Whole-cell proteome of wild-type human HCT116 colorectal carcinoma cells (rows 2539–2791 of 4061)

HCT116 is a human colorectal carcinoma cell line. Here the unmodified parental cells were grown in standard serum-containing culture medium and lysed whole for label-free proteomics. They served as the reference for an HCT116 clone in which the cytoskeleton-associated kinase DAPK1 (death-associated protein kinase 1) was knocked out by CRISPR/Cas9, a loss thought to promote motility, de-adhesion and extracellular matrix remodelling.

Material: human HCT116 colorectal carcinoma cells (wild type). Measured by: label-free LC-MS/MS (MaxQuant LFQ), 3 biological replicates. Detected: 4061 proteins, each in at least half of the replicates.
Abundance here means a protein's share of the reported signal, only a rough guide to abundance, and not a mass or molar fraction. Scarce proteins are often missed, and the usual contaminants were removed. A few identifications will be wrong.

2539. ARL8B ADP-ribosylation factor-like protein 8B: 35 ppm
2540. PAXBP1 PAX3- and PAX7-binding protein 1: 35 ppm
2541. PDCL3 Phosducin-like protein 3: 35 ppm
2542. FKBP15 FK506-binding protein 15: 35 ppm
2543. FAM83H Protein FAM83H: 35 ppm
2544. MED14 Mediator of RNA polymerase II transcription subunit 14: 35 ppm
2545. UHRF2 E3 ubiquitin-protein ligase UHRF2: 35 ppm
2546. MACROH2A2 Core histone macro-H2A.2: 35 ppm
2547. RHPN2 Rhophilin-2: 35 ppm, detected in 2 of 3
2548. EIF4E2 Eukaryotic translation initiation factor 4E type 2: 35 ppm
2549. CTR9 RNA polymerase-associated protein CTR9 homolog: 35 ppm
2550. ZNF24 Zinc finger protein 24: 35 ppm
2551. FBXO6 F-box only protein 6: 35 ppm
2552. C12orf57 Protein C10: 35 ppm
2553. PBK Lymphokine-activated killer T-cell-originated protein kinase: 35 ppm
2554. ANXA4 Annexin A4: 35 ppm
2555. SCLY Selenocysteine lyase: 35 ppm
2556. ARFGAP2 ADP-ribosylation factor GTPase-activating protein 2: 35 ppm
2557. COLGALT1 Procollagen galactosyltransferase 1: 35 ppm
2558. MMUT Methylmalonyl-CoA mutase, mitochondrial: 35 ppm
2559. PLPP2 Phospholipid phosphatase 2: 35 ppm
2560. MFN2 Mitofusin-2: 35 ppm
2561. DHRS2 Dehydrogenase/reductase SDR family member 2, mitochondrial: 35 ppm
2562. TSPYL1 Testis-specific Y-encoded-like protein 1: 35 ppm
2563. DNTTIP1 Deoxynucleotidyltransferase terminal-interacting protein 1: 34 ppm
2564. ELOVL1 Very long chain fatty acid elongase 1: 34 ppm, detected in 2 of 3
2565. ACAD10 Acyl-CoA dehydrogenase family member 10: 34 ppm
2566. STRN4 Striatin-4: 34 ppm
2567. GTF2E1 General transcription factor IIE subunit 1: 34 ppm
2568. SEZ6L2 Seizure 6-like protein 2: 34 ppm, detected in 2 of 3
2569. NIF3L1 NIF3-like protein 1: 34 ppm
2570. SUGP2 SURP and G-patch domain-containing protein 2: 34 ppm
2571. ARMC6 Armadillo repeat-containing protein 6: 34 ppm
2572. GNL2 Nucleolar GTP-binding protein 2: 34 ppm
2573. CLPB Mitochondrial disaggregase: 34 ppm
2574. PTPN12 Tyrosine-protein phosphatase non-receptor type 12: 34 ppm
2575. PPWD1 Peptidylprolyl isomerase domain and WD repeat-containing protein 1: 34 ppm
2576. UQCC2 Ubiquinol-cytochrome c reductase complex assembly factor 2: 34 ppm
2577. RAP2C Ras-related protein Rap-2c: 34 ppm, detected in 2 of 3
2578. TFCP2 Alpha-globin transcription factor CP2: 34 ppm
2579. CDK7 Cyclin-dependent kinase 7: 34 ppm
2580. DVL2 Segment polarity protein dishevelled homolog DVL-2: 34 ppm
2581. SLC4A1AP Kanadaptin: 34 ppm
2582. PHF5A PHD finger-like domain-containing protein 5A: 34 ppm
2583. NUP54 Nucleoporin p54: 34 ppm
2584. SERPINB1 Leukocyte elastase inhibitor: 34 ppm
2585. PKN1 Serine/threonine-protein kinase N1: 34 ppm
2586. DCP1A mRNA-decapping enzyme 1A: 34 ppm
2587. RBM12 RNA-binding protein 12: 34 ppm
2588. STX12 Syntaxin-12: 34 ppm
2589. NFYC Nuclear transcription factor Y subunit gamma: 34 ppm
2590. MICU1 Calcium uptake protein 1, mitochondrial: 34 ppm
2591. XPO4 Exportin-4: 34 ppm
2592. BUD31 Protein BUD31 homolog: 34 ppm
2593. MAP2K3 Dual specificity mitogen-activated protein kinase kinase 3: 33 ppm
2594. PARP4 Protein mono-ADP-ribosyltransferase PARP4: 33 ppm
2595. PURB Transcriptional regulator protein Pur-beta: 33 ppm
2596. PIN1 Peptidyl-prolyl cis-trans isomerase NIMA-interacting 1: 33 ppm
2597. POLR3C DNA-directed RNA polymerase III subunit RPC3: 33 ppm
2598. CDK5 Cyclin-dependent kinase 5: 33 ppm
2599. SHTN1 Shootin-1: 33 ppm
2600. MYLK2 Myosin light chain kinase 2, skeletal/cardiac muscle: 33 ppm
2601. EP400 E1A-binding protein p400: 33 ppm
2602. SLC44A1 Choline transporter-like protein 1: 33 ppm
2603. UBQLN2 Ubiquilin-2: 33 ppm
2604. SNX27 Sorting nexin-27: 33 ppm
2605. NTMT1 N-terminal Xaa-Pro-Lys N-methyltransferase 1: 33 ppm
2606. ASH2L Set1/Ash2 histone methyltransferase complex subunit ASH2: 33 ppm
2607. CIAO1 Probable cytosolic iron-sulfur protein assembly protein CIAO1: 33 ppm
2608. RHOG Rho-related GTP-binding protein RhoG: 33 ppm
2609. STX18 Syntaxin-18: 33 ppm
2610. PHC2 Polyhomeotic-like protein 2: 33 ppm
2611. ALDH4A1 Delta-1-pyrroline-5-carboxylate dehydrogenase, mitochondrial: 33 ppm
2612. SNX6 Sorting nexin-6: 33 ppm
2613. OXSM 3-oxoacyl-[acyl-carrier-protein] synthase, mitochondrial: 33 ppm
2614. PI4KA Phosphatidylinositol 4-kinase alpha: 33 ppm
2615. VAV2 Guanine nucleotide exchange factor VAV2: 33 ppm
2616. POLE2 DNA polymerase epsilon subunit 2: 33 ppm, detected in 2 of 3
2617. LAMP2 Lysosome-associated membrane glycoprotein 2: 33 ppm
2618. CUL2 Cullin-2: 33 ppm
2619. YIPF3 Protein YIPF3: 33 ppm, detected in 2 of 3
2620. UACA Uveal autoantigen with coiled-coil domains and ankyrin repeats: 33 ppm
2621. SEH1L Nucleoporin SEH1: 32 ppm
2622. MYH1 Myosin-1: 32 ppm
2623. MEMO1 Protein MEMO1: 32 ppm
2624. ERLEC1 Endoplasmic reticulum lectin 1: 32 ppm
2625. RPP30 Ribonuclease P protein subunit p30: 32 ppm
2626. GCLC Glutamate--cysteine ligase catalytic subunit: 32 ppm
2627. LEMD2 LEM domain-containing protein 2: 32 ppm
2628. FKBP3 Peptidyl-prolyl cis-trans isomerase FKBP3: 32 ppm
2629. GPC1 Glypican-1: 32 ppm
2630. MBD2 Methyl-CpG-binding domain protein 2: 32 ppm
2631. RTN3 Reticulon-3: 32 ppm, detected in 2 of 3
2632. RSF1 Remodeling and spacing factor 1: 32 ppm
2633. ALKBH5 RNA demethylase ALKBH5: 32 ppm
2634. CDK4 Cyclin-dependent kinase 4: 32 ppm
2635. BABAM2 BRISC and BRCA1-A complex member 2: 32 ppm
2636. SEC63 Translocation protein SEC63 homolog: 32 ppm
2637. SLC27A2 Long-chain fatty acid transport protein 2: 32 ppm
2638. MAP2K4 Dual specificity mitogen-activated protein kinase kinase 4: 32 ppm
2639. SRXN1 Sulfiredoxin-1: 32 ppm
2640. NRF1 Nuclear respiratory factor 1: 32 ppm, detected in 2 of 3
2641. WDHD1 WD repeat and HMG-box DNA-binding protein 1: 32 ppm
2642. PREB Guanine nucleotide-exchange factor SEC12: 32 ppm
2643. NOM1 Nucleolar MIF4G domain-containing protein 1: 31 ppm, detected in 2 of 3
2644. FERMT1 Fermitin family homolog 1: 31 ppm
2645. ZC3H13 Zinc finger CCCH domain-containing protein 13: 31 ppm, detected in 2 of 3
2646. DGKA Diacylglycerol kinase alpha: 31 ppm
2647. NKRF NF-kappa-B-repressing factor: 31 ppm
2648. INTS1 Integrator complex subunit 1: 31 ppm
2649. PRORP Mitochondrial ribonuclease P catalytic subunit: 31 ppm
2650. ZNF207 BUB3-interacting and GLEBS motif-containing protein ZNF207: 31 ppm
2651. WDR55 WD repeat-containing protein 55: 31 ppm
2652. DENR Density-regulated protein: 31 ppm
2653. GDAP1 Ganglioside-induced differentiation-associated protein 1: 31 ppm
2654. SLC4A7 Sodium bicarbonate cotransporter 3: 31 ppm
2655. PCYT2 Ethanolamine-phosphate cytidylyltransferase: 31 ppm
2656. CYP24A1 1,25-dihydroxyvitamin D(3) 24-hydroxylase, mitochondrial: 31 ppm
2657. RBM17 Splicing factor 45: 31 ppm
2658. LYN Tyrosine-protein kinase Lyn: 31 ppm
2659. GIPC1 PDZ domain-containing protein GIPC1: 31 ppm
2660. VPS18 Vacuolar protein sorting-associated protein 18 homolog: 31 ppm
2661. SPRY4 Protein sprouty homolog 4: 31 ppm
2662. ALDH5A1 Succinate-semialdehyde dehydrogenase, mitochondrial: 31 ppm
2663. IGBP1 Immunoglobulin-binding protein 1: 31 ppm
2664. LLGL2 LLGL scribble cell polarity complex component 2: 31 ppm
2665. MBNL2 Muscleblind-like protein 2: 31 ppm
2666. FBXO44 F-box only protein 44: 31 ppm, detected in 2 of 3
2667. ACY1 Aminoacylase-1: 31 ppm
2668. THOC6 THO complex subunit 6: 31 ppm
2669. MRTFB Myocardin-related transcription factor B: 31 ppm
2670. MRPL53 Large ribosomal subunit protein mL53: 31 ppm
2671. EIF2D Eukaryotic translation initiation factor 2D: 31 ppm
2672. POLE3 DNA polymerase epsilon subunit 3: 31 ppm
2673. CSRP1 Cysteine and glycine-rich protein 1: 31 ppm
2674. SPIN1/SPIN3 Spindlin-1: 31 ppm
2675. NDUFS7 NADH dehydrogenase [ubiquinone] iron-sulfur protein 7, mitochondrial: 31 ppm, detected in 2 of 3
2676. FNDC3A Fibronectin type-III domain-containing protein 3A: 31 ppm
2677. DRAP1 Dr1-associated corepressor: 31 ppm
2678. ABR Active breakpoint cluster region-related protein: 31 ppm
2679. RCC1L RCC1-like G exchanging factor-like protein: 30 ppm
2680. DYNLT1 Dynein light chain Tctex-type 1: 30 ppm
2681. FKBP10 Peptidyl-prolyl cis-trans isomerase FKBP10: 30 ppm
2682. RABGGTA Geranylgeranyl transferase type-2 subunit alpha: 30 ppm
2683. DNAAF10 Dynein axonemal assembly factor 10: 30 ppm
2684. MVK Mevalonate kinase: 30 ppm
2685. RAB13 Ras-related protein Rab-13: 30 ppm
2686. FOXK2 Forkhead box protein K2: 30 ppm
2687. PDCD2 Programmed cell death protein 2: 30 ppm
2688. SIAE Sialate O-acetylesterase: 30 ppm
2689. BAZ2A Bromodomain adjacent to zinc finger domain protein 2A: 30 ppm
2690. PDLIM7 PDZ and LIM domain protein 7: 30 ppm
2691. DHX40 Probable ATP-dependent RNA helicase DHX40: 30 ppm
2692. NFXL1 NF-X1-type zinc finger protein NFXL1: 30 ppm
2693. ORC2 Origin recognition complex subunit 2: 30 ppm
2694. SYPL1 Synaptophysin-like protein 1: 30 ppm
2695. OAS3 2'-5'-oligoadenylate synthase 3: 30 ppm
2696. DHX38 Pre-mRNA-splicing factor ATP-dependent RNA helicase PRP16: 30 ppm
2697. GTPBP10 GTP-binding protein 10: 30 ppm
2698. MRPL9 Large ribosomal subunit protein bL9m: 30 ppm
2699. NSUN5 28S rRNA (cytosine-C(5))-methyltransferase: 30 ppm
2700. NLRP2 NACHT, LRR and PYD domains-containing protein 2: 30 ppm
2701. USP9X Ubiquitin carboxyl-terminal hydrolase 9X: 30 ppm
2702. SRPRB Signal recognition particle receptor subunit beta: 30 ppm
2703. AIFM2 Ferroptosis suppressor protein 1: 30 ppm
2704. VWA8 von Willebrand factor A domain-containing protein 8: 30 ppm
2705. MED18 Mediator of RNA polymerase II transcription subunit 18: 30 ppm, detected in 2 of 3
2706. CNOT7 CCR4-NOT transcription complex subunit 7: 30 ppm
2707. GTF3C4 General transcription factor 3C polypeptide 4: 30 ppm
2708. RGS10 Regulator of G-protein signaling 10: 30 ppm
2709. AARSD1 Alanyl-tRNA editing protein Aarsd1: 30 ppm
2710. TMED4 Transmembrane emp24 domain-containing protein 4: 30 ppm
2711. ERCC6L DNA excision repair protein ERCC-6-like: 29 ppm
2712. TXNRD2 Thioredoxin reductase 2, mitochondrial: 29 ppm
2713. ATG4B Cysteine protease ATG4B: 29 ppm
2714. CHTF18 Chromosome transmission fidelity protein 18 homolog: 29 ppm
2715. CACTIN Splicing factor Cactin: 29 ppm
2716. FAR1 Fatty acyl-CoA reductase 1: 29 ppm
2717. NFKB1 Nuclear factor NF-kappa-B p105 subunit: 29 ppm
2718. SLFN5 Schlafen family member 5: 29 ppm
2719. USP19 Ubiquitin carboxyl-terminal hydrolase 19: 29 ppm
2720. POLR3A DNA-directed RNA polymerase III subunit RPC1: 29 ppm
2721. ALG1 Chitobiosyldiphosphodolichol beta-mannosyltransferase: 29 ppm, detected in 2 of 3
2722. UPF2 Regulator of nonsense transcripts 2: 29 ppm
2723. GLRX5 Glutaredoxin-related protein 5, mitochondrial: 29 ppm
2724. REPS1 RalBP1-associated Eps domain-containing protein 1: 29 ppm
2725. GOSR1 Golgi SNAP receptor complex member 1: 29 ppm
2726. COPS7A COP9 signalosome complex subunit 7a: 29 ppm
2727. WRNIP1 ATPase WRNIP1: 29 ppm
2728. ADISSP Adipose-secreted signaling protein: 29 ppm
2729. LARS2 Leucine--tRNA ligase, mitochondrial: 29 ppm
2730. THOC3 THO complex subunit 3: 29 ppm, detected in 2 of 3
2731. DNAJC10 DnaJ homolog subfamily C member 10: 29 ppm
2732. GADD45GIP1 Large ribosomal subunit protein mL64: 29 ppm
2733. CASK Peripheral plasma membrane protein CASK: 29 ppm
2734. METTL13 eEF1A lysine and N-terminal methyltransferase: 29 ppm
2735. CCDC137 Coiled-coil domain-containing protein 137: 29 ppm
2736. DAXX Death domain-associated protein 6: 29 ppm
2737. CRABP2 Cellular retinoic acid-binding protein 2: 29 ppm
2738. PIP4K2A Phosphatidylinositol 5-phosphate 4-kinase type-2 alpha: 29 ppm
2739. ERGIC2 Endoplasmic reticulum-Golgi intermediate compartment protein 2: 29 ppm
2740. FLAD1 FAD synthase: 29 ppm
2741. SF3B5 Splicing factor 3B subunit 5: 29 ppm
2742. PTPRA Receptor-type tyrosine-protein phosphatase alpha: 29 ppm, detected in 2 of 3
2743. UTP25 U3 small nucleolar RNA-associated protein 25 homolog: 29 ppm
2744. WDR26 WD repeat-containing protein 26: 29 ppm, detected in 2 of 3
2745. CCDC6 Coiled-coil domain-containing protein 6: 29 ppm
2746. INTS2 Integrator complex subunit 2: 29 ppm
2747. GSK3A Glycogen synthase kinase-3 alpha: 29 ppm
2748. BAX Apoptosis regulator BAX: 29 ppm
2749. MRPL14 Large ribosomal subunit protein uL14m: 29 ppm
2750. POLR1A DNA-directed RNA polymerase I subunit RPA1: 29 ppm
2751. EIF2B2 Translation initiation factor eIF2B subunit beta: 28 ppm
2752. CNOT10 CCR4-NOT transcription complex subunit 10: 28 ppm
2753. NTPCR Cancer-related nucleoside-triphosphatase: 28 ppm
2754. DPCD Protein DPCD: 28 ppm
2755. PPP4R1 Serine/threonine-protein phosphatase 4 regulatory subunit 1: 28 ppm
2756. CNOT2 CCR4-NOT transcription complex subunit 2: 28 ppm
2757. NFU1 NFU1 iron-sulfur cluster scaffold homolog, mitochondrial: 28 ppm
2758. PIP4K2C Phosphatidylinositol 5-phosphate 4-kinase type-2 gamma: 28 ppm
2759. LACTB2 Endoribonuclease LACTB2: 28 ppm
2760. SNX1 Sorting nexin-1: 28 ppm
2761. YLPM1 YLP motif-containing protein 1: 28 ppm
2762. RHOT2 Mitochondrial Rho GTPase 2: 28 ppm
2763. LAMC1 Laminin subunit gamma-1: 28 ppm
2764. XPC DNA repair protein complementing XP-C cells: 28 ppm
2765. COA7 Cytochrome c oxidase assembly factor 7: 28 ppm
2766. SCP2 Sterol carrier protein 2: 28 ppm
2767. DOCK7 Dedicator of cytokinesis protein 7: 28 ppm
2768. WAC WW domain-containing adapter protein with coiled-coil: 28 ppm
2769. INTS7 Integrator complex subunit 7: 28 ppm
2770. UBLCP1 Ubiquitin-like domain-containing CTD phosphatase 1: 28 ppm
2771. MED1 Mediator of RNA polymerase II transcription subunit 1: 28 ppm
2772. PPIF Peptidyl-prolyl cis-trans isomerase F, mitochondrial: 28 ppm
2773. ZNF148 Zinc finger protein 148: 28 ppm
2774. PLOD3 Multifunctional procollagen lysine hydroxylase and glycosyltransferase LH3: 28 ppm
2775. NRDC Nardilysin: 28 ppm
2776. ACAA2 3-ketoacyl-CoA thiolase, mitochondrial: 28 ppm
2777. PTPMT1 Phosphatidylglycerophosphatase and protein-tyrosine phosphatase 1: 28 ppm
2778. PPP4R2 Serine/threonine-protein phosphatase 4 regulatory subunit 2: 28 ppm
2779. SPG21 Maspardin: 28 ppm
2780. BNIP1 Vesicle transport protein SEC20: 28 ppm
2781. AAGAB Alpha- and gamma-adaptin-binding protein p34: 28 ppm
2782. FANCI Fanconi anemia group I protein: 28 ppm
2783. VAMP3 Vesicle-associated membrane protein 3: 28 ppm
2784. GTF2F2 General transcription factor IIF subunit 2: 28 ppm
2785. ATP6V0A1 V-type proton ATPase 116 kDa subunit a 1: 28 ppm
2786. SPATS2L SPATS2-like protein: 28 ppm
2787. MAIP1 m-AAA protease-interacting protein 1, mitochondrial: 28 ppm
2788. PCBD1 Pterin-4-alpha-carbinolamine dehydratase: 28 ppm
2789. XRCC1 DNA repair protein XRCC1: 28 ppm
2790. COMMD3 COMM domain-containing protein 3: 28 ppm
2791. HPCAL1/HPCA Hippocalcin-like protein 1: 28 ppm